Title: Human plasma small molecules after drinking cranberry juice versus apple juice

In a crossover design, the same healthy young women drank cranberry juice and, in a separate phase two weeks apart, apple juice. Each juice was taken as 250 ml twice daily for three days, and blood was drawn 30 min after a further bottle. Both juices contain procyanidins, but cranberry is distinctive for A-type procyanidins, certain phenolic acids and salicylic acid, while apple juice is rich in malic acid.

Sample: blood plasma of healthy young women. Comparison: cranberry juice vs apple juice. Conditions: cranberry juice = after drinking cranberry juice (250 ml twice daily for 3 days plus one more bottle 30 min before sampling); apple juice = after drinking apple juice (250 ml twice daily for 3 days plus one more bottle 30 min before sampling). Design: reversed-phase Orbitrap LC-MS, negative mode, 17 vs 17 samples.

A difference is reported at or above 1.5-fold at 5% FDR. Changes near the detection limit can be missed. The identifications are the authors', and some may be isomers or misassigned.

Of 74 compounds tested, 6 were higher and 1 lower in “cranberry juice” than in “apple juice”.

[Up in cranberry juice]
molecule,factor,replicates_agreeing
Vanilloloside,52x,17/17
Ferulic acid sulfate,13x,17/17
Pimelic acid,11x,16/17
Vanilloylglycine,8x,17/17
2-Hydroxyhippuric acid,3.6x,16/17
Catechol sulfate,3.4x,15/17

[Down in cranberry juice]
compound,factor,replicates_agreeing
Malic acid,1.6x,15/17

The compounds higher after cranberry juice include conjugated phenolics (vanilloloside, ferulic acid sulfate, vanilloylglycine and catechol sulfate), 2-hydroxyhippuric acid, which comes from salicylic acid, and the dicarboxylic acid pimelic acid. Malic acid is modestly higher after apple juice, which fits the high malic acid content of apples.